Homo sapiens FERRY3 Ferry endosomal RAB5 effector complex subunit 3 [Q9NQ89]

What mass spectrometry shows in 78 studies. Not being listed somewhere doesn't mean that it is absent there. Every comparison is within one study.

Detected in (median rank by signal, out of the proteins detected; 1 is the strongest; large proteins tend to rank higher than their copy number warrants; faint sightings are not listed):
- femoral artery  no. 300 of 3600 (1 study)
- pancreatic cancer cells  no. 1300 of 6300 (1 study)
- germinal vesicle oocytes  no. 1700 of 6000 (1 study)
- 2-cell embryo  no. 2400 of 6100 (1 study)
- blastocyst  no. 2600 of 5800 (1 study)
- iPSC-derived cortical neurons  no. 2400 of 4600 (1 study)
- hippocampus  no. 2500 of 4700 (2 studies, 2100 to 2800)
- CA1 region of hippocampus  no. 2600 of 5300 (1 study)
- medulloblastoma  no. 3300 of 8200 (1 study)
- medulloblastoma tumor  no. 3400 of 8300 (1 study)
- KMS-34 cells  no. 2500 of 4700 (1 study)
- perirhinal cortex  no. 2700 of 4900 (1 study)
- soleus muscle  no. 3000 of 5800 (1 study)
- pancreatic tumor  no. 3700 of 8200 (2 studies, 3500 to 3900)
- iPSC-derived macrophages  no. 4100 of 9100 (1 study)
- peripheral blood mononuclear cells  no. 3400 of 6300 (1 study)
- induced neurons  no. 4100 of 8700 (2 studies, 3700 to 4500)
- BeWo b30 cells  no. 2800 of 4000 (1 study)
- renal proximal tubular epithelial cells  no. 3500 of 6400 (1 study)
- iPSC-derived dopaminergic neurons  no. 4200 of 8800 (1 study)
- entorhinal cortex  no. 3100 of 4800 (1 study)
- blood neutrophils  no. 3200 of 5000 (1 study)
- kidney tubular epithelial cells  no. 4400 of 9200 (1 study)
- prefrontal cortex  no. 4200 of 8500 (1 study)
- iPSC-derived neurons  no. 4000 of 7500 (4 studies, 3400 to 5500)
- cortical organoids  no. 3200 of 4800 (1 study)
- cerebral cortex  no. 3700 of 6200 (2 studies, 3200 to 4100)
- iPSC-derived astrocytes  no. 4000 of 6900 (2 studies, 3300 to 4600)
- MAST109 cells  no. 4500 of 8700 (1 study)
- hippocampal graft (Homo sapiens with Mus musculus)  no. 4300 of 7600 (1 study)
- KCNR cells  no. 4700 of 8700 (1 study)
- kidney  no. 4000 of 6400 (1 study)
- ARPE-19 cells  no. 4700 of 8300 (1 study)
- monocyte-derived macrophages  no. 4000 of 5800 (2 studies, 3800 to 4100)
- white matter  no. 4300 of 6900 (1 study)
- microglia  no. 4500 of 7200 (1 study)
- mesangial cells  no. 4300 of 6800 (1 study)
- sperm  no. 4400 of 6800 (2 studies, 3100 to 5600)
- SH-SY5Y cells  no. 5000 of 8700 (1 study)
- telencephalic organoids  no. 4100 of 5900 (1 study)
- Mast97 cells  no. 5000 of 8700 (1 study)
- D283 Med cells  no. 5200 of 9600 (1 study)
- Merkel cell carcinoma xenograft tumor (Homo sapiens with Mus musculus)  no. 5600 of 11000 (1 study)
- embryonic stem cells  no. 5100 of 9000 (1 study)
- foreskin fibroblasts  no. 5100 of 9000 (1 study)
- 1321N1 cells  no. 5700 of 11000 (1 study)
- cerebral organoids  no. 4800 of 7800 (1 study)
- iPSC-derived neural cells  no. 5000 of 8300 (1 study)
- THP-1 macrophages (Homo sapiens with Vaccinia virus)  no. 4700 of 7200 (1 study)
- SU.86.86 cells  no. 5000 of 7900 (1 study)
- articular chondrocytes  no. 4800 of 7200 (1 study)
- LS180 cells  no. 6000 of 11000 (1 study)
- iPSC-derived astrocytes (Homo sapiens with JC polyomavirus)  no. 5000 of 7600 (1 study)
- renal proximal tubular epithelial cells (Homo sapiens with BK polyomavirus)  no. 5000 of 7500 (1 study)
- HT-1080 cells  no. 5500 of 8900 (1 study)
- head and neck squamous cell carcinoma tumor  no. 5600 of 9200 (1 study)
- OCI-Ly1 cells  no. 5200 of 7900 (1 study)
- induced pluripotent stem cells  no. 5300 of 8100 (3 studies, 4700 to 6100)
- iPSC-derived retinal pigment epithelium  no. 5100 of 7600 (1 study)
- Huh7 cells  no. 6100 of 10000 (2 studies, 5300 to 6800)
- valve interstitial cells  no. 5200 of 7600 (1 study)
- NCI-H660 cells  no. 5900 of 9500 (1 study)
- embryoid bodies  no. 6000 of 9500 (1 study)
- KYSE-270 cells  no. 5700 of 8300 (1 study)
- MDA-MB-468 cells  no. 6600 of 11000 (1 study)
- lymphoma cell lines  no. 6000 of 9100 (1 study)
- LNCaP cells  no. 6000 of 8800 (1 study)
- HCT116 cells  no. 6700 of 11000 (1 study)
- SK-MEL-28 cells  no. 7000 of 11000 (1 study)
- HEK293 cells  no. 7200 of 11000 (1 study)

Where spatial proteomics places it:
- nucleus (UniProt gives cytoplasm and early endosome)  U2OS cells

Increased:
- osteogenic induction for 14 days vs growth medium (day 0), mock control cells [human ASC/TERT1 adipose-derived mesenchymal stem cells carrying an empty vector]: 1.8x (n=3)
- SARS-CoV-2 infection (24 h) vs mock [human Calu-3 cells]: 1.3x (n=3)
- cortical organoids (IDMA medium) vs undifferentiated iPSCs [10-week cortical organoids differentiated from human induced pluripotent stem cells vs human induced pluripotent stem cells (UCLiOO017-A-1 line)]: quantified only in IDMA organoid (n=3)
- cortical organoids (BrainPhys medium) vs undifferentiated iPSCs [10-week cortical organoids differentiated from human induced pluripotent stem cells vs human induced pluripotent stem cells (UCLiOO017-A-1 line)]: quantified only in BrainPhys organoid (n=3)
- day 2 vs day 0 of neuronal differentiation [H9 human embryonic stem cells differentiating into induced neurons by NGN2 induction]: 1.5x (n=2)
- day 4 vs day 0 of neuronal differentiation [H9 human embryonic stem cells differentiating into induced neurons by NGN2 induction]: 2.1x (n=2)
- day 6 vs day 0 of neuronal differentiation [H9 human embryonic stem cells differentiating into induced neurons by NGN2 induction]: 2.1x (n=2)
- day 8 vs day 0 of neuronal differentiation [H9 human embryonic stem cells differentiating into induced neurons by NGN2 induction]: 2.4x (n=2); this study has 2 more such comparisons
- day 7 of neuronal induction vs undifferentiated iPSCs [human iPSC-derived cells carrying doxycycline-inducible NGN2, cultured feeder-free]: 2.9x (n=3)
- day 14 of neuronal induction vs undifferentiated iPSCs [human iPSC-derived cells carrying doxycycline-inducible NGN2, cultured feeder-free]: 2.6x (n=3)
- day 17 of differentiation vs day 0 [human induced pluripotent stem cells differentiated into keratinocytes in culture]: 1.5x (n=5)
- day 7 of neuronal differentiation vs undifferentiated iPSCs [human KOLF2.1J iPSCs differentiated into neurons in culture]: 2x (n=5)
- day 10 of neuronal differentiation vs undifferentiated iPSCs [human KOLF2.1J iPSCs differentiated into neurons in culture]: 3.2x (n=5)
- day 14 of neuronal differentiation vs undifferentiated iPSCs [human KOLF2.1J iPSCs differentiated into neurons in culture]: 4.1x (n=5)
- day 21 of neuronal differentiation vs undifferentiated iPSCs [human KOLF2.1J iPSCs differentiated into neurons in culture]: 4x (n=5)
- day 28 of neuronal differentiation vs undifferentiated iPSCs [human KOLF2.1J iPSCs differentiated into neurons in culture]: 3.7x (n=5)
- day 21 of differentiation vs day 0 iPSCs [human Ff-I01 iPSCs differentiated into hepatocyte-like cells in 2D culture]: 1.7x (n=3)
- day 15 of differentiation vs day 0, wild type [human LUHMES cells differentiated towards neurons in culture]: quantified only in WT day 15 (n=3)
- palbociclib (7 days) vs DMSO, in serum-containing medium [human MDA-MB-231 breast cancer cells]: 1.7x (n=2)
- palbociclib (7 days) vs DMSO, serum-free medium for the last 24 h [human MDA-MB-231 breast cancer cells]: 1.6x (n=3)
- day 3 vs day 0 of neuronal induction, 2D culture [human ReNcell neural stem cells differentiated into neurons]: 2x (n=2)
- day 8 vs day 0 of neuronal induction, 2D culture [human ReNcell neural stem cells differentiated into neurons]: 2.5x (n=2)
- day 18 vs day 0 of neuronal induction, 2D culture [human ReNcell neural stem cells differentiated into neurons]: 2.7x (n=2)
- day 8 vs day 0 of neuronal induction, 3D culture [human ReNcell neural stem cells differentiated into neurons]: 1.7x (n=2)
- day 18 vs day 0 of neuronal induction, 3D culture [human ReNcell neural stem cells differentiated into neurons]: 1.7x (n=2)
- differentiation for 10 days vs undifferentiated, wild type [human SH-SY5Y neuroblastoma cells]: 1.8x (n=3)
- prostratin vs untreated [human U1 promonocytic cells latently infected with HIV-1]: 1.8x (n=3)
- DON vs untreated [human U1 promonocytic cells latently infected with HIV-1]: 1.7x (n=3)
- DON plus prostratin vs untreated [human U1 promonocytic cells latently infected with HIV-1]: 1.6x (n=3)

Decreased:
- EBV infection (4 days) vs uninfected [primary B cells isolated from human peripheral blood and cultured]: 1.5x (n=3)
- alpha variant SARS-CoV-2 (7 days) vs not infected [human Calu-3 lung adenocarcinoma cells]: 1.4x (n=3)
- iPSC 201B7 vs parental dermal fibroblasts [human induced pluripotent stem cells 201B7 vs human dermal fibroblasts HDF1388 in culture]: 2.2x (n=3)
- M1 polarization (LPS + IFN-gamma) vs M2 polarization (IL-4 + IL-13) [in vitro polarized macrophages derived from blood monocytes of healthy donors]: 3.4x (n=3)
- JNJ-64619178 plus indisulam (96 h) vs DMSO [human PSN1 pancreatic cancer cells]: 1.5x (n=8)

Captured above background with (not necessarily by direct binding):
- DOR-APEX2 pull-down vs cytoplasmic GFP-APEX2 pull-down, both with non-targeting siRNA [streptavidin pull-downs of APEX2-biotinylated proteins from human HEK293 Flp-In cells]: 2.7x (n=3)
- late endosome/lysosome APEX2 (LAMTOR1) vs cytosolic APEX2 (NES) [streptavidin pull-downs of APEX2-biotinylated proteins from human HEK293T cells]: 4.2x (n=3)

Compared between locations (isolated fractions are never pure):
- nucleus vs cytosol, resting cells [Homo sapiens CD4+ T cells]: 2.9x lower (n=3)
- membrane/organelle fraction vs cytosol, resting cells [Homo sapiens CD4+ T cells]: 2.2x lower (n=3)